Nfat5 (Nuclear factor of activated T-cells 5), Mus musculus

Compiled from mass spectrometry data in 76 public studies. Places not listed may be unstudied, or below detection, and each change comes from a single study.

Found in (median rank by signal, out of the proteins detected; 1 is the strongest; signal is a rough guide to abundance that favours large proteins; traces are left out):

- GT1-7 cells — #500 of 4200 (1 study)
- dorsal root ganglion — #2200 of 7600 (2 studies, 1300 to 3200)
- NSC-34 cells — #2100 of 6300 (1 study)
- ML-1 cells — #2200 of 7000 (1 study)
- blood plasma — #1500 of 2400 (1 study)
- CD8+ T cells — #2900 of 7700 (3 studies, 2100 to 5100)
- E0771 cells — #2800 of 6000 (1 study)
- N9 microglia — #3000 of 6300 (1 study)
- hepatoma cells — #3800 of 8600 (1 study)
- activated CD4+ T cells — #2800 of 4400 (1 study)
- cortical astrocytes — #3500 of 6500 (1 study)
- fibroblasts — #3000 of 4800 (1 study)
- mIMCD3 cells — #3200 of 5400 (1 study)
- B cells — #4000 of 7500 (1 study)
- femur — #3600 of 6200 (1 study)
- hippocampus — #4000 of 7500 (2 studies, 3800 to 4300)
- colon epithelial cells — #3300 of 4700 (1 study)
- striatum — #4200 of 7700 (2 studies, 4100 to 4200)
- NIH-3T3 cells — #3900 of 6800 (3 studies, 520 to 3900)
- podocytes — #4100 of 7400 (1 study)
- glomeruli — #4800 of 9700 (1 study)
- embryonic fibroblasts — #4100 of 6900 (10 studies, middle half 3600 to 4700)
- prefrontal cortex — #4200 of 6400 (1 study)
- RAW264.7 cells — #4200 of 6200 (1 study)
- MH22a cells — #4300 of 6300 (1 study)
- muscle stem cells — #4600 of 6900 (1 study)
- C2C12 cells — #4800 of 7200 (1 study)
- cerebral cortex — #4900 of 7700 (2 studies, 4700 to 5100)
- lymph node T cells — #4900 of 7000 (1 study)
- thalamus — #5500 of 8800 (1 study)
- IMG microglial cells — #5000 of 7300 (1 study)
- testis — #5800 of 9600 (2 studies, 4800 to 6800)
- brain — #5900 of 9700 (2 studies, 5800 to 6000)
- lung — #6100 of 9700 (1 study)
- kidney glomerulus — #5900 of 8800 (1 study)
- kidney — #6800 of 11000 (1 study)

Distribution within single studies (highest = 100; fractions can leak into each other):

- paw skin 100, dorsal root ganglion 20, dorsal spinal cord 13

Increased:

- primary B cells from mouse lymph nodes | activated vs naive | 5.2-fold (n=3)
- B cells purified from lymph nodes of adult C57BL/6 mice | anti-CD40 (40 h) vs naive | 3.5-fold (n=3)
- B cells purified from lymph nodes of adult C57BL/6 mice | anti-IgM (40 h) vs naive | 14-fold (n=3)
- B cells purified from lymph nodes of adult C57BL/6 mice | anti-IgM + anti-CD40 (40 h) vs naive | 15-fold (n=3)
- brain of C57BL/6J mice | 4 weeks vs 1 week of age | 5.2-fold (n=9)
- primary CD4+ T cells from mice transduced with an empty vector | CD3/CD28 activation for 24 h vs non-stimulated, empty vector | 2.5-fold (n=4)
- primary CD4+ T cells from mice transduced with an empty vector | CD3/CD28 activation for 48 h vs non-stimulated, empty vector | 2.5-fold (n=4)
- CD8+ T cells from wild-type mice | CD3/CD28 stimulation for 48 h vs not stimulated, Foxk1 knockout | 5.4-fold (n=4)
- immortalized adult-derived mouse microglial (IMG) cells | LPS (24 h) vs untreated, in wild type cells | 1.8-fold (n=3)
- immortalized adult-derived mouse microglial (IMG) cells | LPS (24 h) vs untreated, in Kdm5b knockout cells | 1.9-fold (n=3)
- J774.2 mouse macrophage cells | Mycobacterium tuberculosis infection (MOI 5, 24 h) vs uninfected | 1.6-fold (n=3)
- Lin-negative leukemia stem cells sorted from spleens of leukemic mice | Slc6a6 (TauT) knockout vs wild type | 1.6-fold (n=5)
- quiescent primary lung fibroblasts from mice, grown to confluence in culture | 450 mOsm/l medium vs 350 mOsm/l control, both at 37 °C | 1.3-fold (n=2)
- mouse MBEC4 brain microvascular endothelial cells | low arginine vs normal arginine medium, both with GCN2iB | 1.6-fold (n=3)
- mouse embryonic fibroblast (MEF) cells | osmotic stress (sucrose 450 mosm/L, 24 h) vs control medium, both mock transfected | 9.5-fold (n=5)
- mouse embryonic fibroblast (MEF) cells | osmotic stress (sucrose 450 mosm/L, 24 h) vs control medium, both Bpgm knockdown | 7.6-fold (n=5)
- allograft tumors of mouse melanoma cells grown in C57BL/6 mice | Ndufs4 knockout vs non-targeting control | 1.5-fold (n=4)
- MutuDC dendritic cell line from mouse | CpG vs mock | 3-fold (n=3)
- in vitro polarised CD4+ T cells from spleen and lymph nodes of mice | pathogenic Th2 (TSLP + anti-GITR) vs classical Th2 polarisation, in HDAC1 knockout cells | 1.5-fold (n=4)

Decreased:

- FACS-sorted blood progenitor cells from mice | GATA-2 -77 enhancer mutant vs wild type | 1.8-fold (n=3)
- CD8 T cells sorted from lymph nodes of P14 TCR-transgenic mice after in vitro peptide stimulation | PD184352 (2 uM) vs no inhibitor, both GP33-stimulated for 24 h | 2.1-fold (n=3)
- mouse embryonic fibroblasts and early iPSC colonies during reprogramming with Yamanaka factors | CYLD-deficient vs wild-type, day 4 of reprogramming | 1.8-fold (n=3)
- mouse embryonic fibroblasts and early iPSC colonies during reprogramming with Yamanaka factors | day 3 vs day 0 of reprogramming, wild-type | 2-fold (n=3)
- mouse embryonic fibroblasts and early iPSC colonies during reprogramming with Yamanaka factors | day 3 vs day 0 of reprogramming, CYLD-deficient | 1.9-fold (n=3)
- kidney of C57BL/6J mice | 4 weeks vs 1 week of age | 3.4-fold (n=10)
- Slc33a1 knockout KPK mouse lung cancer cells | Slc33a1 knockout with empty vector vs Slc33a1 cDNA add-back | 1.5-fold (n=3)
- sciatic nerve of C57BL/6J mice | 14-week-old vs 4-week-old females | quantified only in female 4 wk (n=3)
- sorted male germ cells from mouse testis | zygotene vs leptotene spermatocytes | 1.5-fold (n=3)
- subcutaneous white adipose tissue of male C57BL/6J mice | cold (5 °C) vs thermoneutral (30 °C), 3 weeks | 1.7-fold (n=5)

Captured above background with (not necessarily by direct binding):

- streptavidin pull-downs of biotinylated proteins from cortex of adult mice with astrocyte-specific AAV expression | astrocyte TurboID pull-down vs tdTomato control pull-down, both PBS-injected | 2.5-fold (n=3)
- streptavidin pull-downs of biotinylated proteins from cortex of adult mice with astrocyte-specific AAV expression | astrocyte TurboID pull-down vs tdTomato control pull-down, both LPS-injected | quantified only in TurboID LPS (n=3)
- streptavidin pull-downs of biotinylated proteins from S-phase synchronized mouse NIH3T3 cells | MCM2-TurboID pull-down vs control | 3.2-fold (n=2)
- anti-E2f4 and control IgG immunoprecipitates from mouse p19/Nras cells | E2f4 antibody pull-down vs control IgG pull-down, in Trim33 wild-type cells | 110-fold (n=3)
- nucleic acid affinity pull-downs from lysates of mouse RAW 264.7 macrophages | double-stranded ISD vs single-stranded ISD DNA | 700-fold (n=4)

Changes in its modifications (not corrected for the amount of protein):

- S560 phosphorylation (Q9WV30): quiescent primary lung fibroblasts from mice, grown to confluence in culture | 450 mOsm/l medium vs 350 mOsm/l control, both at 37 °C | 2.3-fold higher (n=2)
- S560 phosphorylation (Q9WV30): mouse NMuMG mammary epithelial cells stably expressing the indicated construct | Fgfr2 lacking exon 18 overexpression vs GFP | 1.9-fold higher (n=4)
- S560 phosphorylation (Q9WV30): mouse NMuMG mammary epithelial cells stably expressing the indicated construct | Fgfr2 lacking exon 18 vs full-length Fgfr2 | 1.7-fold higher (n=4)
- S560 phosphorylation (Q9WV30): mouse NMuMG mammary epithelial cells stably expressing the indicated construct | Fgfr2 lacking exon 18 fused to Bicc1 vs full-length Fgfr2 fused to Bicc1 | 2.6-fold higher (n=3)
- S566 phosphorylation (Q9WV30): ULK1/ULK2 double knockout mouse embryonic fibroblasts | HBSS starvation (1 h) vs fed DMEM, in ULK1-re-expressing cells | 2.3-fold lower (n=5)
- S618 phosphorylation (Q9WV30): quiescent primary lung fibroblasts from mice, grown to confluence in culture | 450 mOsm/l medium vs 350 mOsm/l control, both at 37 °C | 2.2-fold higher (n=2)
- S618 phosphorylation (Q9WV30): quiescent primary lung fibroblasts from mice, grown to confluence in culture | 32 °C vs 37 °C, both in 350 mOsm/l medium | 1.6-fold lower (n=2)
- T135 phosphorylation (Q9WV30): mouse NIH3T3 cell clones stably expressing human Erk1 | day 3 vs day 1 after plating, Erk1 R84H | 3.7-fold lower (n=3)